**Mus musculus Hpgd (15-hydroxyprostaglandin dehydrogenase [NAD(+)])**

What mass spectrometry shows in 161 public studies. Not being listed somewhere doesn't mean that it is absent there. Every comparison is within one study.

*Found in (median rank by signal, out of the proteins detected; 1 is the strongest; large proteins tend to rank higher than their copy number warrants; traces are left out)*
  splenic red pulp macrophages | rank 580 of 6400 (1 study)
  lung endothelial cells | rank 310 of 900 (1 study)
  cortical thymic epithelial cells | rank 690 of 2900 (1 study)
  lung | rank 1200 of 5000 (21 studies, middle half 600 to 1500)
  AML cells | rank 1300 of 5600 (1 study)
  lung tumor | rank 1500 of 5500 (1 study)
  liver | rank 1500 of 4800 (85 studies, middle half 1200 to 1900)
  hepatocytes | rank 1900 of 7600 (3 studies, 1000 to 2200)
  epididymal white adipose tissue | rank 1900 of 5900 (2 studies, 1600 to 2200)
  dorsal root ganglion macrophages | rank 1100 of 1900 (1 study)
  proximal colon | rank 2100 of 5900 (1 study)
  prostate | rank 1600 of 3100 (2 studies, 1300 to 1900)
  cultured microglia | rank 2400 of 7000 (1 study)
  intestine | rank 1900 of 4500 (3 studies, 730 to 2200)
  intestinal epithelial cells | rank 2500 of 7300 (1 study)
  small intestine | rank 2300 of 6000 (2 studies, 1900 to 2600)
  jejunum | rank 2200 of 5400 (3 studies, 2000 to 2500)
  subcutaneous adipose tissue | rank 2800 of 8700 (1 study)
  MutuDC cells | rank 2500 of 6400 (1 study)
  immortalized bone marrow-derived macrophages | rank 2200 of 4600 (2 studies, 1700 to 2700)
  preosteoclasts | rank 2500 of 5600 (1 study)
  colon epithelial cells | rank 2800 of 6800 (3 studies, 2100 to 3800)
  liver endothelial cells | rank 2200 of 4100 (1 study)
  spleen | rank 3100 of 7500 (9 studies, middle half 2400 to 3500)
  cecum | rank 2300 of 4200 (1 study)
  microglia | rank 2900 of 6300 (7 studies, 1200 to 4700)
  visceral adipose tissue | rank 3400 of 8700 (1 study)
  ileum | rank 2900 of 6100 (1 study)
  kidney | rank 2800 of 5600 (6 studies, 2300 to 5100)
  ovary | rank 3500 of 7900 (1 study)
  thymus | rank 3500 of 7900 (2 studies, 3100 to 4000)
  stomach | rank 3500 of 7700 (3 studies, 2500 to 3900)
  gastric epithelial cells | rank 2700 of 4400 (1 study)
  intestinal crypts | rank 2700 of 4100 (1 study)
  distal colon | rank 3500 of 6000 (1 study)
  colon | rank 3700 of 6800 (4 studies, 2100 to 6600)
  large intestine | rank 4100 of 7300 (1 study)
  right atrium | rank 3800 of 5500 (1 study)
  brain | rank 5700 of 11000 (1 study)
  bone marrow-derived macrophages | rank 4700 of 7200 (2 studies, 4400 to 5000)
  brown adipose tissue | rank 5300 of 7900 (1 study)

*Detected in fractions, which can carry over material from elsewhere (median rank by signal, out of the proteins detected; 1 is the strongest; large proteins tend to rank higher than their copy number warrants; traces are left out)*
  lung, nuclear extract | rank 300 of 7400 (1 study)
  liver, nuclear extract | rank 490 of 6500 (1 study)
  lung, soluble fraction | rank 400 of 1900 (1 study)
  liver, cytoplasm | rank 940 of 6600 (1 study)
  bone marrow, membranes | rank 1100 of 8900 (1 study)
  bone marrow, cytoplasm | rank 1000 of 7300 (1 study)
  liver, membranes | rank 1000 of 3500 (1 study)

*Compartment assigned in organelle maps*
  cytoplasm | liver

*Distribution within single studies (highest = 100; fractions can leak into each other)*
  microglia 100, cultured microglia 70
  liver 100, kidney 20, brain 16
  lung 100, small intestine 92, liver 49, stomach 37, down to subcutaneous white adipose tissue 11

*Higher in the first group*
  FACS-sorted blood progenitor cells from mice | GATA-2 -77 enhancer mutant vs wild type | 4.4x (n=3)
  cecum of adult female C57BL/6J mice | germ-free vs conventional microbiota | 6.5x (n=7)
  immortalized bone-marrow-derived macrophages from mice | extracellular lipid IVa vs extracellular Kdo2-lipid A (1 ng/mL, 24 h) | quantified only in Extracellular IVa (n=3)
  liver of male C57BL/6 mice | NPLC0393 vs no NPLC0393, both with CCl4 | 1.3x (n=3)
  liver tissue of adult male C57BL/6N mice on a high-fat diet vs liver tissue of adult male C57BL/6N mice on a chow diet | high-fat diet vs chow diet, both vehicle-treated | 1.9x (n=3)
  liver of C57BL/6J mice | 4 weeks vs 1 week of age | 3x (n=10)
  liver of mice | high-fat diet vs low-fat diet | 2.2x (n=5)
  lung of adult C57BL/6J mice | Adh5 knockout vs wild type, both bleomycin-treated | 1.7x (n=3)
  small intestinal crypts of young mice | dietary restriction vs ad libitum feeding | 2.2x (n=4)
  spleen of C57BL/6J mice | 4 weeks vs 1 week of age | 1.5x (n=10)

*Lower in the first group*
  cytoplasmic fraction of bone marrow cells from INR leukemic mice co-cultured with bone marrow endothelial cells | Compound 27 Elovl1 inhibitor (5 days) vs vehicle | 4.5x (n=3)
  membrane fraction of bone marrow cells from INR leukemic mice co-cultured with bone marrow endothelial cells | Compound 27 Elovl1 inhibitor (7 days) vs vehicle | 5.9x (n=3)
  EpCAM+ colonic epithelial cells sorted from distal colon of C57BL/6 mice | wild-type C. rodentium-attached cells (6 dpi) vs uninfected | 5.7x (n=3)
  EpCAM+ colonic epithelial cells sorted from distal colon of C57BL/6 mice | CRM12 C. rodentium-attached cells (6 dpi) vs uninfected | 4.3x (n=3)
  primary hepatocytes isolated from mouse liver, cultured | Lrrc58 siRNA B vs scramble siRNA | 1.4x (n=5)
  immortalized bone-marrow-derived macrophages from mice | extracellular Kdo2-lipid A (1 ng/mL, 24 h) vs untreated | quantified only in Untreated (n=3)
  immortalized bone-marrow-derived macrophages from mice | transfected Kdo2-lipid A (1 ng/mL, 24 h) vs untreated | quantified only in Untreated (n=3)
  immortalized bone-marrow-derived macrophages from mice | Pam3CSK4 priming then transfected Kdo2-lipid A vs untreated | quantified only in Untreated (n=3)
  immortalized bone-marrow-derived macrophages from mice | Pam3CSK4 priming then transfected lipid IVa vs untreated | quantified only in Untreated (n=3)
  intestinal epithelial cells isolated from the colon of mice | wild-type Citrobacter rodentium infection vs uninfected | 1.8x (n=2)
  leukemia stem cell-enriched GFP+Kit+ bone marrow cells from mice transplanted with LSK cells transduced with an oncogene | AML1-ETO-driven vs MLL-AF9-driven leukemia | 6.8x (n=4)
  liver of C57BL/6N-background mice | Apc/Smad4 intestinal cancer cachexia vs wild-type littermates, females | 3.5x (n=2)
  liver of C57BL/6N-background mice | Apc/Smad4 intestinal cancer cachexia vs wild-type littermates, males | 3x (n=2)
  liver of male C57BL/6 mice | CCl4 vs olive oil control | 1.5x (n=3)
  liver of mice | HPRT1 DsiRNA lipid nanoparticles vs no lipid nanoparticles, LDLR knockout | 1.8x (n=3)
  livers of adult female mice after 24 h fasting | hepatocyte Tsc1 knockout with RagA GTP vs wild type | 2.4x (n=4)
  liver of mice | advanced NASH (fibrotic) vs normal | 1.6x (n=8)
  liver of Ldlr-deficient mice | high-fat diet vs regular chow diet, 6 months | 1.9x (n=6)
  liver of mice | liver-specific Lonp1 knockout vs wild type | 4.3x (n=3)
  liver of adult male CD2F1 mice | C26 tumour-bearing cachexia vs PBS control, both vehicle-treated | 2.4x (n=4)
  liver of mice | long-acting glucagon analogue vs vehicle, chow diet | 3x (n=4)
  lung of adult male C57BL/6 mice | LPS vs saline control | 2.1x (n=3)
  lung of adult male C57BL/6 mice | LPS plus insulin vs saline control | 2.7x (n=3)
  lung tissue of mice | bleomycin-induced fibrosis at day 28 vs healthy day 0 | 2.5x (n=4)
  lung tissue of mice | bleomycin vs saline, in Vcan heterozygous mice | 8.8x (n=3)
  lung of adult C57BL/6J mice | bleomycin (21 days) vs PBS, in wild type | 2.5x (n=3)
  tumor interstitial fluid from lungs of adult mice | R3327-5'A cell injection (lung metastases) vs PBS injection | 3.1x (n=5)
  CD11b-positive microglia isolated from cerebrum of mice | APP NL-G-F knock-in vs wild type, 12 months old | 1.6x (n=3)
  acutely isolated (CD11b MACS) microglia from mice | Cln3Δex7/8 homozygous vs control, at 12 months of age | 1.7x (n=4)
  Wnk1 fl/- MLL-AF9 mouse leukaemia cells grown in culture | 4-hydroxytamoxifen-induced Wnk1 deletion vs ethanol | 1.3x (n=4)
  MutuDC dendritic cell line from mouse | CpG vs mock | quantified only in mock (n=3)
  MutuDC dendritic cell line from mouse | bafilomycin A1 vs mock | 3x (n=3)
  preosteoclasts derived from mouse bone marrow cells cultured with M-CSF | RANKL vs no RANKL, both with M-CSF and arginine | 7.1x (n=4)
  proximal colon of mice | treated vs untreated | 2.3x (n=8)

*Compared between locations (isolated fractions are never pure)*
  Mus musculus | cTECs vs mTECs | 2.2x higher (n=3)
  Mus musculus | distal vs proximal colon epithelium | 6.5x lower (n=4)
  Mus musculus nuclear extract | kidney vs liver, ZT4 | 22x lower (n=3)
  Mus musculus nuclear extract | kidney vs liver, ZT7 | 26x lower (n=3)
  Mus musculus nuclear extract | kidney vs liver, ZT10 | 16x lower (n=3)
  Mus musculus | Lgr5-high cells vs Lgr5-low cells | 4.9x lower (n=12)
  hepatocytes sorted by CD73 and E-cadherin from mouse liver | lobule layer 8 vs lobule layer 1 | 4x lower (n=5)
  Mus musculus | liver vs brain | 6.2x higher (n=2)
  Mus musculus | lung vs kidney | quantified only in lung (n=3)
  Mus musculus membranes | lung vs liver | 1.8x higher (n=3)
  Mus musculus nuclear extract | lung vs liver, ZT7 | 2.4x higher (n=3)